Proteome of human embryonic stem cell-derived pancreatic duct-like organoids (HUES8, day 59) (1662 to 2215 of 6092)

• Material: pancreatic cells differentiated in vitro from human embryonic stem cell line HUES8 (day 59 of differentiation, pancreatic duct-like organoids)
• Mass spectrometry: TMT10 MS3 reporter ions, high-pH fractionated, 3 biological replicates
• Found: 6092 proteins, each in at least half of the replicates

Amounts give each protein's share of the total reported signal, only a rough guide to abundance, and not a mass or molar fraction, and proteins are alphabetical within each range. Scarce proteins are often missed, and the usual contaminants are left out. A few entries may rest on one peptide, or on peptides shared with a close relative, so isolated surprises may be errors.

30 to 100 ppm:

| gene name | protein |
| --- | --- |
| AAMP | Angio-associated migratory cell protein |
| AARS2 | Alanine--tRNA ligase, mitochondrial |
| ABCF2 | ATP-binding cassette sub-family F member 2 |
| ABCF3 | ATP-binding cassette sub-family F member 3 |
| ABHD10 | Palmitoyl-protein thioesterase ABHD10, mitochondrial |
| ABI1 | Abl interactor 1 |
| ABRACL | Costars family protein ABRACL |
| ACADS | Short-chain specific acyl-CoA dehydrogenase, mitochondrial |
| ACP2 | Lysosomal acid phosphatase |
| ACSL3 | Fatty acid CoA ligase Acsl3 |
| ADAM10 | Disintegrin and metalloproteinase domain-containing protein 10 |
| AGFG1 | Arf-GAP domain and FG repeat-containing protein 1 |
| AGO2 | Protein argonaute-2 |
| AKAP12 | A-kinase anchor protein 12 |
| AKAP13 | A-kinase anchor protein 13 |
| AKAP8L | A-kinase anchor protein 8-like |
| AKAP9 | A-kinase anchor protein 9 |
| ALDH5A1 | Succinate-semialdehyde dehydrogenase, mitochondrial |
| ANK3 | Ankyrin-3 |
| ANKMY2 | Ankyrin repeat and MYND domain-containing protein 2 |
| ANKRD17 | Ankyrin repeat domain-containing protein 17 |
| ANP32E | Acidic leucine-rich nuclear phosphoprotein 32 family member E |
| AP1M1 | AP-1 complex subunit mu-1 |
| AP3M1 | AP-3 complex subunit mu-1 |
| APIP | Methylthioribulose-1-phosphate dehydratase |
| APPL1 | DCC-interacting protein 13-alpha |
| ARFGAP3 | ADP-ribosylation factor GTPase-activating protein 3 |
| ARFGEF1 | Brefeldin A-inhibited guanine nucleotide-exchange protein 1 |
| ARFIP2 | Arfaptin-2 |
| ARHGAP17 | Rho GTPase-activating protein 17 |
| ARHGAP35 | Rho GTPase-activating protein 35 |
| ARHGEF16 | Rho guanine nucleotide exchange factor 16 |
| ARIH1 | E3 ubiquitin-protein ligase ARIH1 |
| ARL6IP5 | PRA1 family protein 3 |
| ARL8B | ADP-ribosylation factor-like protein 8B |
| ARSA | Arylsulfatase A |
| ARSB | Arylsulfatase B |
| ASPH | Aspartyl/asparaginyl beta-hydroxylase |
| ATL3 | Atlastin-3 |
| ATP1B3 | Sodium/potassium-transporting ATPase subunit beta-3 |
| ATP6V0A1 | V-type proton ATPase 116 kDa subunit a 1 |
| ATP6V1C1 | V-type proton ATPase subunit C 1 |
| ATP6V1G1 | V-type proton ATPase subunit G 1 |
| ATRX | Transcriptional regulator ATRX |
| BAG3 | BAG family molecular chaperone regulator 3 |
| BAIAP2 | BAR/IMD domain-containing adapter protein 2 |
| BAIAP2L1 | BAR/IMD domain-containing adapter protein 2-like 1 |
| BANF1 | Barrier-to-autointegration factor |
| BAX | Apoptosis regulator BAX |
| BAZ1B | Tyrosine-protein kinase BAZ1B |
| BCAS2 | Pre-mRNA-splicing factor SPF27 |
| BCR | Breakpoint cluster region protein |
| BLVRA | Biliverdin reductase A |
| BPHL | Serine hydrolase BPHL |
| C11orf54 | Ester hydrolase C11orf54 |
| C12orf10 |  |
| C19orf43 |  |
| CAB39 | Calcium-binding protein 39 |
| CALB1 | Calbindin |
| CBFB | Core-binding factor subunit beta |
| CD46 | Membrane cofactor protein |
| CD47 | Leukocyte surface antigen CD47 |
| CD63 | CD63 antigen |
| CDK1 | Cyclin-dependent kinase 1 |
| CDKN2AIP | CDKN2A-interacting protein |
| CEBPZ | CCAAT/enhancer-binding protein zeta |
| CENPV | Centromere protein V |
| CETN2 | Centrin-2 |
| CHAMP1 | Chromosome alignment-maintaining phosphoprotein 1 |
| CHMP1A | Charged multivesicular body protein 1a |
| CHMP2A | Charged multivesicular body protein 2a |
| CHMP4A | Charged multivesicular body protein 4a |
| CISD2 | CDGSH iron-sulfur domain-containing protein 2 |
| CLASP1 | CLIP-associating protein 1 |
| CLIP2 | CAP-Gly domain-containing linker protein 2 |
| COG2 | Conserved oligomeric Golgi complex subunit 2 |
| COG3 | Conserved oligomeric Golgi complex subunit 3 |
| COG4 | Conserved oligomeric Golgi complex subunit 4 |
| COL11A1 | Collagen alpha-1(XI) chain |
| COLGALT1 | Procollagen galactosyltransferase 1 |
| COPG2 | Coatomer subunit gamma-2 |
| COPS3 | COP9 signalosome complex subunit 3 |
| COX7A2 | Cytochrome c oxidase subunit 7A2, mitochondrial |
| CPOX | Oxygen-dependent coproporphyrinogen-III oxidase, mitochondrial |
| CPSF1 | Cleavage and polyadenylation specificity factor subunit 1 |
| CPSF2 | Cleavage and polyadenylation specificity factor subunit 2 |
| CPSF3 | Cleavage and polyadenylation specificity factor subunit 3 |
| CREB1 | Cyclic AMP-responsive element-binding protein 1 |
| CRELD1 | Protein disulfide isomerase CRELD1 |
| CRIP2 | Cysteine-rich protein 2 |
| CSK | Tyrosine-protein kinase CSK |
| CSNK2A2 | Casein kinase II subunit alpha' |
| CSRP2 | Cysteine and glycine-rich protein 2 |
| CSTB | Cystatin-B |
| CTH | Cystathionine gamma-lyase |
| CTNNBL1 | Beta-catenin-like protein 1 |
| CTSZ | Cathepsin Z |
| CUL2 | Cullin-2 |
| CUL5 | Cullin-5 |
| CYB5R1 | NADH-cytochrome b5 reductase 1 |
| CYB5R3 | NADH-cytochrome b5 reductase 3 |
| CYP51A1 | Lanosterol 14-alpha demethylase |
| DAP | Death-associated protein 1 |
| DAP3 | Small ribosomal subunit protein mS29 |
| DBR1 | Lariat debranching enzyme |
| DBT | Lipoamide acyltransferase component of branched-chain alpha-keto acid dehydrogenase complex, mitochondrial |
| DCAF8 | DDB1- and CUL4-associated factor 8 |
| DCTN3 | Dynactin subunit 3 |
| DCTN4 | Dynactin subunit 4 |
| DCUN1D1 | DCN1-like protein 1 |
| DDX27 | Probable ATP-dependent RNA helicase DDX27 |
| DDX39A | ATP-dependent RNA helicase DDX39A |
| DDX3Y | ATP-dependent RNA helicase DDX3Y |
| DDX49 | Probable ATP-dependent RNA helicase DDX49 |
| DENR | Density-regulated protein |
| DERA | Deoxyribose-phosphate aldolase |
| DFNA5 |  |
| DHCR24 | Delta(24)-sterol reductase |
| DHRS4 | Dehydrogenase/reductase SDR family member 4 |
| DHRS7 | Dehydrogenase/reductase SDR family member 7 |
| DHX36 | ATP-dependent DNA/RNA helicase DHX36 |
| DICER1 | Endoribonuclease Dicer |
| DIDO1 | Death-inducer obliterator 1 |
| DIS3L2 | DIS3-like exonuclease 2 |
| DKFZp566H1924 |  |
| DLG1 | Disks large homolog 1 |
| DNAAF5 | Dynein axonemal assembly factor 5 |
| DNAJC13 | DnaJ homolog subfamily C member 13 |
| DNASE2 | Deoxyribonuclease-2-alpha |
| DPM1 | Dolichol-phosphate mannosyltransferase subunit 1 |
| DPP9 | Dipeptidyl peptidase 9 |
| DPY30 | Protein dpy-30 homolog |
| DPYSL5 | Dihydropyrimidinase-related protein 5 |
| DRG1 | Developmentally-regulated GTP-binding protein 1 |
| DUT | Deoxyuridine 5'-triphosphate nucleotidohydrolase, mitochondrial |
| DYNLRB1 | Dynein light chain roadblock-type 1 |
| EBNA1BP2 | Probable rRNA-processing protein EBP2 |
| ECHDC1 | Ethylmalonyl-CoA decarboxylase |
| EDC4 | Enhancer of mRNA-decapping protein 4 |
| EEF1E1 | Eukaryotic translation elongation factor 1 epsilon-1 |
| EHD4 | EH domain-containing protein 4 |
| EIF2AK2 | Interferon-induced, double-stranded RNA-activated protein kinase |
| EIF2B1 | Translation initiation factor eIF2B subunit alpha |
| EIF2B2 | Translation initiation factor eIF2B subunit beta |
| EIF2B3 | Translation initiation factor eIF2B subunit gamma |
| EIF3M | Eukaryotic translation initiation factor 3 subunit M |
| EMC1 | ER membrane protein complex subunit 1 |
| EMC2 | ER membrane protein complex subunit 2 |
| EMC8 | ER membrane protein complex subunit 8 |
| EMD | Emerin |
| ENOPH1 | Enolase-phosphatase E1 |
| ENSA | Alpha-endosulfine |
| ENTPD5 | Nucleoside diphosphate phosphatase ENTPD5 |
| EP300 | Histone acetyltransferase p300 |
| EPB41L1 | Band 4.1-like protein 1 |
| EPHX1 | Epoxide hydrolase 1 |
| EPN1 | Epsin-1 |
| EPS15L1 | Epidermal growth factor receptor substrate 15-like 1 |
| EPS8L1 | Epidermal growth factor receptor kinase substrate 8-like protein 1 |
| ERC1 | ELKS/Rab6-interacting/CAST family member 1 |
| ERGIC1 | Endoplasmic reticulum-Golgi intermediate compartment protein 1 |
| ERLEC1 | Endoplasmic reticulum lectin 1 |
| ETFDH | Electron transfer flavoprotein-ubiquinone oxidoreductase, mitochondrial |
| EXOC2 | Exocyst complex component 2 |
| EXOC5 | Exocyst complex component 5 |
| EXOC8 | Exocyst complex component 8 |
| EXOSC10 | Exosome complex component 10 |
| F11R | Junctional adhesion molecule A |
| FAM120A | Constitutive coactivator of PPAR-gamma-like protein 1 |
| FAM21A |  |
| FAM50A | Protein FAM50A |
| FIP1L1 | Pre-mRNA 3'-end-processing factor FIP1 |
| FKBP15 | FK506-binding protein 15 |
| FKBP7 | Peptidyl-prolyl cis-trans isomerase FKBP7 |
| FKBP8 | Peptidyl-prolyl cis-trans isomerase FKBP8 |
| FLOT2 | Flotillin-2 |
| FNTA | Protein farnesyltransferase/geranylgeranyltransferase type-1 subunit alpha |
| FSTL1 | Follistatin-related protein 1 |
| FXR2 | RNA-binding protein FXR2 |
| GAK | Cyclin-G-associated kinase |
| GALNS | N-acetylgalactosamine-6-sulfatase |
| GAPVD1 | GTPase-activating protein and VPS9 domain-containing protein 1 |
| GBE1 | 1,4-alpha-glucan-branching enzyme |
| GBF1 | Golgi-specific brefeldin A-resistance guanine nucleotide exchange factor 1 |
| GCDH | Glutaryl-CoA dehydrogenase, mitochondrial |
| GCLC | Glutamate--cysteine ligase catalytic subunit |
| GEMIN5 | Gem-associated protein 5 |
| GFM1 | Elongation factor G, mitochondrial |
| GIGYF2 | GRB10-interacting GYF protein 2 |
| GIPC1 | PDZ domain-containing protein GIPC1 |
| GLMN | Glomulin |
| GLRX5 | Glutaredoxin-related protein 5, mitochondrial |
| GLUL | Glutamine synthetase |
| GMPR2 | GMP reductase 2 |
| GNPNAT1 | Glucosamine 6-phosphate N-acetyltransferase |
| GOLGA3 | Golgin subfamily A member 3 |
| GOLGA5 | Golgin subfamily A member 5 |
| GOLPH3 | Golgi phosphoprotein 3 |
| GOPC | Golgi-associated PDZ and coiled-coil motif-containing protein |
| GPS1 | COP9 signalosome complex subunit 1 |
| GPX1 | Glutathione peroxidase 1 |
| GRWD1 | Glutamate-rich WD repeat-containing protein 1 |
| GSK3B | Glycogen synthase kinase-3 beta |
| GSPT2 | Eukaryotic peptide chain release factor GTP-binding subunit ERF3B |
| GSTT1 | Glutathione S-transferase theta-1 |
| GTF2F1 | General transcription factor IIF subunit 1 |
| GTF3C1 | General transcription factor 3C polypeptide 1 |
| GTF3C4 | General transcription factor 3C polypeptide 4 |
| GYS1 | Glycogen [starch] synthase, muscle |
| H6PD | GDH/6PGL endoplasmic bifunctional protein |
| HAT1 | Histone acetyltransferase type B catalytic subunit |
| HBS1L | HBS1-like protein |
| HCCS | Holocytochrome c-type synthase |
| HDHD1 |  |
| HEATR1 | HEAT repeat-containing protein 1 |
| HEXIM1 | Protein HEXIM1 |
| HGD | Homogentisate 1,2-dioxygenase |
| HINT2 | Adenosine 5'-monophosphoramidase HINT2 |
| HIP1R | Huntingtin-interacting protein 1-related protein |
| HMBS | Porphobilinogen deaminase |
| HNMT | Histamine N-methyltransferase |
| HOOK1 | Protein Hook homolog 1 |
| HSPA13 | Heat shock 70 kDa protein 13 |
| HSPA4L | Heat shock 70 kDa protein 4L |
| HTATSF1 | 17S U2 SnRNP complex component HTATSF1 |
| IGBP1 | Immunoglobulin-binding protein 1 |
| IKBIP | Inhibitor of nuclear factor kappa-B kinase-interacting protein |
| INF2 | Inverted formin-2 |
| IRF2BPL | Probable E3 ubiquitin-protein ligase IRF2BPL |
| IRGQ | Immunity-related GTPase family Q protein |
| ISG15 | Ubiquitin-like protein ISG15 |
| ISOC1 | Isochorismatase domain-containing protein 1 |
| ITGA6 | Integrin alpha-6 |
| ITPA | Inosine triphosphate pyrophosphatase |
| ITSN1 | Intersectin-1 |
| KIF11 | Kinesin-like protein KIF11 |
| KIF1A | Kinesin-like protein KIF1A |
| KLC2 | Kinesin light chain 2 |
| KLC4 | Kinesin light chain 4 |
| KPNA2 | Importin subunit alpha-1 |
| KPNA3 | Importin subunit alpha-4 |
| KPNA4 | Importin subunit alpha-3 |
| LAMA3 | Laminin subunit alpha-3 |
| LAMP2 | Lysosome-associated membrane glycoprotein 2 |
| LANCL1 | Glutathione S-transferase LANCL1 |
| LCMT1 | Leucine carboxyl methyltransferase 1 |
| LGALS1 | Galectin-1 |
| LGMN | Legumain |
| LIG3 | DNA ligase 3 |
| LIMS1 | LIM and senescent cell antigen-like-containing domain protein 1 |
| LIN28A | Protein lin-28 homolog A |
| LLGL1 | Lethal(2) giant larvae protein homolog 1 |
| LMCD1 | LIM and cysteine-rich domains protein 1 |
| LMO7 | LIM domain only protein 7 |
| LSM2 | U6 snRNA-associated Sm-like protein LSm2 |
| LSM3 | U6 snRNA-associated Sm-like protein LSm3 |
| LSR | Lipolysis-stimulated lipoprotein receptor |
| LUC7L | Putative RNA-binding protein Luc7-like 1 |
| LUZP1 | Leucine zipper protein 1 |
| LYPLAL1 | Lysophospholipase-like protein 1 |
| LZIC | Protein LZIC |
| LZTFL1 | Leucine zipper transcription factor-like protein 1 |
| MAD1L1 | Mitotic spindle assembly checkpoint protein MAD1 |
| MANBA | Beta-mannosidase |
| MAP2K1 | Dual specificity mitogen-activated protein kinase kinase 1 |
| MAP2K2 | Dual specificity mitogen-activated protein kinase kinase 2 |
| MAP2K4 | Dual specificity mitogen-activated protein kinase kinase 4 |
| MAP4K4 | Mitogen-activated protein kinase kinase kinase kinase 4 |
| MAPK3 | Mitogen-activated protein kinase 3 |
| MBNL1 | Muscleblind-like protein 1 |
| MCFD2 | Multiple coagulation factor deficiency protein 2 |
| MFAP1 | Microfibrillar-associated protein 1 |
| MFGE8 | Lactadherin |
| MICAL1 | [F-actin]-monooxygenase MICAL1 |
| MINPP1 | Multiple inositol polyphosphate phosphatase 1 |
| MMP14 | Matrix metalloproteinase-14 |
| MOB1A | MOB kinase activator 1A |
| MOB4 | MOB-like protein phocein |
| MPRIP | Myosin phosphatase Rho-interacting protein |
| MRPL11 | Large ribosomal subunit protein uL11m |
| MRPL13 | Large ribosomal subunit protein uL13m |
| MRPL15 | Large ribosomal subunit protein uL15m |
| MRPL37 | Large ribosomal subunit protein mL37 |
| MRPL43 | Large ribosomal subunit protein mL43 |
| MRPL44 | Large ribosomal subunit protein mL44 |
| MRPL46 | Large ribosomal subunit protein mL46 |
| MRPS22 | Small ribosomal subunit protein mS22 |
| MRPS31 | Small ribosomal subunit protein mS31 |
| MRPS35 | Small ribosomal subunit protein mS35 |
| MRPS7 | Small ribosomal subunit protein uS7m |
| MRPS9 | Small ribosomal subunit protein uS9m |
| MSI2 | RNA-binding protein Musashi homolog 2 |
| MT1X | Metallothionein-1X |
| MTDH | Protein LYRIC |
| MTHFD1L | Monofunctional C1-tetrahydrofolate synthase, mitochondrial |
| MTOR | Serine/threonine-protein kinase mTOR |
| MTTP | Microsomal triglyceride transfer protein large subunit |
| MTX2 | Metaxin-2 |
| MYBBP1A | Myb-binding protein 1A |
| MYO1D | Unconventional myosin-Id |
| NAPG | Gamma-soluble NSF attachment protein |
| NAPRT | Nicotinate phosphoribosyltransferase |
| NAT10 | RNA cytidine acetyltransferase |
| NBAS | NBAS subunit of NRZ tethering complex |
| NCBP1 | Nuclear cap-binding protein subunit 1 |
| NCBP2 | Nuclear cap-binding protein subunit 2 |
| NCK2 | Cytoplasmic protein NCK2 |
| NDRG1 | Protein NDRG1 |
| NDUFA12 | NADH dehydrogenase [ubiquinone] 1 alpha subcomplex subunit 12 |
| NDUFA4 | Cytochrome c oxidase subunit NDUFA4 |
| NDUFA6 | NADH dehydrogenase [ubiquinone] 1 alpha subcomplex subunit 6 |
| NDUFA7 | NADH dehydrogenase [ubiquinone] 1 alpha subcomplex subunit 7 |
| NDUFA8 | NADH dehydrogenase [ubiquinone] 1 alpha subcomplex subunit 8 |
| NDUFA9 | NADH dehydrogenase [ubiquinone] 1 alpha subcomplex subunit 9, mitochondrial |
| NDUFB10 | NADH dehydrogenase [ubiquinone] 1 beta subcomplex subunit 10 |
| NDUFB9 | NADH dehydrogenase [ubiquinone] 1 beta subcomplex subunit 9 |
| NDUFS2 | NADH dehydrogenase [ubiquinone] iron-sulfur protein 2, mitochondrial |
| NDUFS4 | NADH dehydrogenase [ubiquinone] iron-sulfur protein 4, mitochondrial |
| NDUFS5 | NADH dehydrogenase [ubiquinone] iron-sulfur protein 5 |
| NDUFS7 | NADH dehydrogenase [ubiquinone] iron-sulfur protein 7, mitochondrial |
| NDUFS8 | NADH dehydrogenase [ubiquinone] iron-sulfur protein 8, mitochondrial |
| NEDD4L | E3 ubiquitin-protein ligase NEDD4-like |
| NENF | Neudesin |
| NFKB1 | Nuclear factor NF-kappa-B p105 subunit |
| NHP2 | H/ACA ribonucleoprotein complex subunit 2 |
| NIF3L1 | NIF3-like protein 1 |
| NIT1 | Deaminated glutathione amidase |
| NOC2L | Nucleolar complex protein 2 homolog |
| NOP2 | 28S rRNA (cytosine(4447)-C(5))-methyltransferase |
| NRAS | GTPase NRas |
| NT5DC1 | 5'-nucleotidase domain-containing protein 1 |
| NUDCD1 | NudC domain-containing protein 1 |
| NUDT2 | Bis(5'-nucleosyl)-tetraphosphatase [asymmetrical] |
| NUFIP2 | FMR1-interacting protein NUFIP2 |
| NUP107 | Nuclear pore complex protein Nup107 |
| NUP160 | Nuclear pore complex protein Nup160 |
| NUP54 | Nucleoporin p54 |
| NUP62 | Nuclear pore glycoprotein p62 |
| NUP88 | Nuclear pore complex protein Nup88 |
| OCIAD2 | OCIA domain-containing protein 2 |
| OSTF1 | Osteoclast-stimulating factor 1 |
| PAF1 | RNA polymerase II-associated factor 1 homolog |
| PAFAH1B2 | Platelet-activating factor acetylhydrolase IB subunit alpha2 |
| PAK4 | Serine/threonine-protein kinase PAK 4 |
| PANK4 | 4'-phosphopantetheine phosphatase |
| PAWR | PRKC apoptosis WT1 regulator protein |
| PBXIP1 | Pre-B-cell leukemia transcription factor-interacting protein 1 |
| PCCA | Propionyl-CoA carboxylase alpha chain, mitochondrial |
| PCCB | Propionyl-CoA carboxylase beta chain, mitochondrial |
| PCM1 | Pericentriolar material 1 protein |
| PCYT1A | Choline-phosphate cytidylyltransferase A |
| PDCD10 | Programmed cell death protein 10 |
| PDCD6 | Programmed cell death protein 6 |
| PDE12 | 2',5'-phosphodiesterase 12 |
| PDE3A | cGMP-inhibited 3',5'-cyclic phosphodiesterase 3A |
| PDLIM7 | PDZ and LIM domain protein 7 |
| PDS5B | Sister chromatid cohesion protein PDS5 homolog B |
| PDXK | Pyridoxal kinase |
| PEA15 | Astrocytic phosphoprotein PEA-15 |
| PELP1 | Proline-, glutamic acid- and leucine-rich protein 1 |
| PEX14 | Peroxisomal membrane protein PEX14 |
| PFDN4 | Prefoldin subunit 4 |
| PHIP | PH-interacting protein |
| PIK3AP1 | Phosphoinositide 3-kinase adapter protein 1 |
| PIK3C2A | Phosphatidylinositol 4-phosphate 3-kinase C2 domain-containing subunit alpha |
| PIN1 | Peptidyl-prolyl cis-trans isomerase NIMA-interacting 1 |
| PIN4 | Peptidyl-prolyl cis-trans isomerase NIMA-interacting 4 |
| PITHD1 | PITH domain-containing protein 1 |
| PLCB3 | 1-phosphatidylinositol 4,5-bisphosphate phosphodiesterase beta-3 |
| PLCG1 | 1-phosphatidylinositol 4,5-bisphosphate phosphodiesterase gamma-1 |
| PLEKHA5 | Pleckstrin homology domain-containing family A member 5 |
| PLRG1 | Pleiotropic regulator 1 |
| PLXNB2 | Plexin-B2 |
| PMVK | Phosphomevalonate kinase |
| POF1B | Protein POF1B |
| POFUT1 | GDP-fucose protein O-fucosyltransferase 1 |
| POGZ | Pogo transposable element with ZNF domain |
| POLDIP2 | Polymerase delta-interacting protein 2 |
| POLDIP3 | Polymerase delta-interacting protein 3 |
| POLR1C | DNA-directed RNA polymerases I and III subunit RPAC1 |
| POLR2E | DNA-directed RNA polymerases I, II, and III subunit RPABC1 |
| PPFIA1 | Liprin-alpha-1 |
| PPIE | Peptidyl-prolyl cis-trans isomerase E |
| PPIG | Peptidyl-prolyl cis-trans isomerase G |
| PPIL4 | Peptidyl-prolyl cis-trans isomerase-like 4 |
| PPP1CB | Serine/threonine-protein phosphatase PP1-beta catalytic subunit |
| PPP1R13L | RelA-associated inhibitor |
| PPP1R8 | Nuclear inhibitor of protein phosphatase 1 |
| PPP2R5D | Serine/threonine-protein phosphatase 2A 56 kDa regulatory subunit delta isoform |
| PPP3CA | Protein phosphatase 3 catalytic subunit alpha |
| PPP4R2 | Serine/threonine-protein phosphatase 4 regulatory subunit 2 |
| PPT1 | Palmitoyl-protein thioesterase 1 |
| PRCP | Lysosomal Pro-X carboxypeptidase |
| PRKCD | Protein kinase C delta type |
| PRKCI | Protein kinase C iota type |
| PRKRA | Interferon-inducible double-stranded RNA-dependent protein kinase activator A |
| PRPF3 | U4/U6 small nuclear ribonucleoprotein Prp3 |
| PRPF38B | Pre-mRNA-splicing factor 38B |
| PRPF4B |  |
| PRPSAP2 | Phosphoribosyl pyrophosphate synthase-associated protein 2 |
| PRRC2A | Protein PRRC2A |
| PSPH | Phosphoserine phosphatase |
| PTGES2 | Prostaglandin E synthase 2 |
| PTGR2 | Prostaglandin reductase 2 |
| PTK2 | Focal adhesion kinase 1 |
| PTPN1 | Tyrosine-protein phosphatase non-receptor type 1 |
| PTRHD1 | Putative peptidyl-tRNA hydrolase PTRHD1 |
| PURA | Transcriptional activator protein Pur-alpha |
| PURB | Transcriptional regulator protein Pur-beta |
| PUS7 | Pseudouridylate synthase 7 homolog |
| PXN | Paxillin |
| PYCR2 | Pyrroline-5-carboxylate reductase 2 |
| QDPR | Dihydropteridine reductase |
| QKI | KH domain-containing RNA-binding protein QKI |
| RAB11FIP1 | Rab11 family-interacting protein 1 |
| RAB13 | Ras-related protein Rab-13 |
| RAB25 | Ras-related protein Rab-25 |
| RAB35 | Ras-related protein Rab-35 |
| RABL6 | Rab-like protein 6 |
| RAD21 | Double-strand-break repair protein rad21 homolog |
| RANBP3 | Ran-binding protein 3 |
| RAP1GDS1 | Rap1 GTPase-GDP dissociation stimulator 1 |
| RBBP4 | Histone-binding protein RBBP4 |
| RBBP5 | Retinoblastoma-binding protein 5 |
| RBM15 | RNA-binding protein 15 |
| RBM17 | Splicing factor 45 |
| RBM8A | RNA-binding protein 8A |
| RFC2 | Replication factor C subunit 2 |
| RFC4 | Replication factor C subunit 4 |
| RNASET2 | Ribonuclease T2 |
| RNF40 | E3 ubiquitin-protein ligase BRE1B |
| RPA2 | Replication protein A 32 kDa subunit |
| RPA3 | Replication protein A 14 kDa subunit |
| RPAP3 | RNA polymerase II-associated protein 3 |
| RPE | Ribulose-phosphate 3-epimerase |
| RPL38 | Large ribosomal subunit protein eL38 |
| RPLP1 | Large ribosomal subunit protein P1 |
| RPS29 | Small ribosomal subunit protein uS14 |
| RRAS2 | Ras-related protein R-Ras2 |
| RTKN | Rhotekin |
| S100A13 | Protein S100-A13 |
| S100A14 | Protein S100-A14 |
| S100A16 | Protein S100-A16 |
| S100A6 | Protein S100-A6 |
| SACM1L | Phosphatidylinositol-3-phosphatase SAC1 |
| SAFB2 | Scaffold attachment factor B2 |
| SCCPDH | Saccharopine dehydrogenase-like oxidoreductase |
| SCPEP1 | Retinoid-inducible serine carboxypeptidase |
| SCRIB |  |
| SCYL1 | N-terminal kinase-like protein |
| SEC11A | Signal peptidase complex catalytic subunit SEC11A |
| SEC23B | Protein transport protein Sec23B |
| SEC24B | Protein transport protein Sec24B |
| SELENBP1 | Methanethiol oxidase |
| SEPHS1 | Selenide, water dikinase 1 |
| SEPTIN10 | Septin-10 |
| SFXN3 | Sideroflexin-3 |
| SHANK2 | SH3 and multiple ankyrin repeat domains protein 2 |
| SHPK | Sedoheptulokinase |
| SIN3A | Paired amphipathic helix protein Sin3a |
| SKIV2L |  |
| SLC25A11 | Mitochondrial 2-oxoglutarate/malate carrier protein |
| SMAD2 | Mothers against decapentaplegic homolog 2 |
| SMAP1 | Stromal membrane-associated protein 1 |
| SMARCA1 | SWI/SNF-related matrix-associated actin-dependent regulator of chromatin subfamily A member 1 |
| SMARCB1 | SWI/SNF-related matrix-associated actin-dependent regulator of chromatin subfamily B member 1 |
| SMARCD2 | SWI/SNF-related matrix-associated actin-dependent regulator of chromatin subfamily D member 2 |
| SMEK1 |  |
| SNCA | Alpha-synuclein |
| SNRPB2 | U2 small nuclear ribonucleoprotein B'' |
| SNRPC | U1 small nuclear ribonucleoprotein C |
| SNRPD1 | Small nuclear ribonucleoprotein Sm D1 |
| SNRPF | Small nuclear ribonucleoprotein F |
| SNRPG | Small nuclear ribonucleoprotein G |
| SPG20 |  |
| SPR | Sepiapterin reductase |
| SREK1 | Splicing regulatory glutamine/lysine-rich protein 1 |
| SRPR |  |
| SRSF11 | Serine/arginine-rich splicing factor 11 |
| SSR1 | Translocon-associated protein subunit alpha |
| SSR4 | Translocon-associated protein subunit delta |
| STAM | Signal transducing adapter molecule 1 |
| STAMBP | STAM-binding protein |
| STAT3 | Signal transducer and activator of transcription 3 |
| STRBP | Spermatid perinuclear RNA-binding protein |
| STRIP1 | Striatin-interacting protein 1 |
| STRN | Striatin |
| STRN4 | Striatin-4 |
| STT3A | Dolichyl-diphosphooligosaccharide--protein glycosyltransferase subunit STT3A |
| STT3B | Dolichyl-diphosphooligosaccharide--protein glycosyltransferase subunit STT3B |
| STUB1 | E3 ubiquitin-protein ligase CHIP |
| STX7 | Syntaxin-7 |
| SULT1C2 | Sulfotransferase 1C2 |
| SUMF2 | Inactive C-alpha-formylglycine-generating enzyme 2 |
| SUMO3 | Small ubiquitin-related modifier 3 |
| TBCD | Tubulin-specific chaperone D |
| TBCE | Tubulin-specific chaperone E |
| TBL1XR1 | F-box-like/WD repeat-containing protein TBL1XR1 |
| TBL2 | Transducin beta-like protein 2 |
| TECR | Very-long-chain enoyl-CoA reductase |
| TFF1 | Trefoil factor 1 |
| THOC1 | THO complex subunit 1 |
| THOC2 | THO complex subunit 2 |
| TIA1 | Cytotoxic granule associated RNA binding protein TIA1 |
| TIAL1 | Nucleolysin TIAR |
| TIMM50 | Mitochondrial import inner membrane translocase subunit TIM50 |
| TIMM8B | Mitochondrial import inner membrane translocase subunit Tim8 B |
| TIMM9 | Mitochondrial import inner membrane translocase subunit Tim9 |
| TM9SF2 | Transmembrane 9 superfamily member 2 |
| TM9SF4 | Transmembrane 9 superfamily member 4 |
| TOLLIP | Toll-interacting protein |
| TOMM34 | Mitochondrial import receptor subunit TOM34 |
| TOMM5 | Mitochondrial import receptor subunit TOM5 homolog |
| TOP2A | DNA topoisomerase 2-alpha |
| TOR1AIP1 | Torsin-1A-interacting protein 1 |
| TPM3 | Tropomyosin alpha-3 chain |
| TRAPPC3 | Trafficking protein particle complex subunit 3 |
| TRIP11 | Thyroid receptor-interacting protein 11 |
| TTC38 | Tetratricopeptide repeat protein 38 |
| TUBB6 | Tubulin beta-6 chain |
| TUBG1 | Tubulin gamma-1 chain |
| UBA5 | Ubiquitin-like modifier-activating enzyme 5 |
| UBE2O | (E3-independent) E2 ubiquitin-conjugating enzyme |
| UBQLN1 | Ubiquilin-1 |
| UBXN4 | UBX domain-containing protein 4 |
| UCHL3 | Ubiquitin carboxyl-terminal hydrolase isozyme L3 |
| UPF2 | Regulator of nonsense transcripts 2 |
| USP15 | Ubiquitin carboxyl-terminal hydrolase 15 |
| USP39 | Ubiquitin carboxyl-terminal hydrolase 39 |
| VAMP3 | Vesicle-associated membrane protein 3 |
| VPS25 | Vacuolar protein-sorting-associated protein 25 |
| VPS28 | Vacuolar protein sorting-associated protein 28 homolog |
| VPS36 | Vacuolar protein-sorting-associated protein 36 |
| VPS4A | Vacuolar protein sorting-associated protein 4A |
| VRK1 | Serine/threonine-protein kinase VRK1 |
| WASF2 | Actin-binding protein WASF2 |
| WDFY1 | WD repeat and FYVE domain-containing protein 1 |
| WDR33 | pre-mRNA 3' end processing protein WDR33 |
| WDR43 | WD repeat-containing protein 43 |
| WDR77 | Methylosome protein WDR77 |
| XPO5 | Exportin-5 |
| XRCC1 | DNA repair protein XRCC1 |
| YAP1 | Transcriptional coactivator YAP1 |
| YARS2 | Tyrosine--tRNA ligase, mitochondrial |
| YTHDC1 | YTH domain-containing protein 1 |
| YTHDF3 | YTH domain-containing family protein 3 |
| YY1 | Transcriptional repressor protein YY1 |
| ZC3H14 | Zinc finger CCCH domain-containing protein 14 |
| ZC3H15 | Zinc finger CCCH domain-containing protein 15 |
| ZC3H4 | Zinc finger CCCH domain-containing protein 4 |
| ZMYM2 | Zinc finger MYM-type protein 2 |
| ZMYND8 | MYND-type zinc finger-containing chromatin reader ZMYND8 |
| ZPR1 | Zinc finger protein ZPR1 |
| ZYX | Zyxin |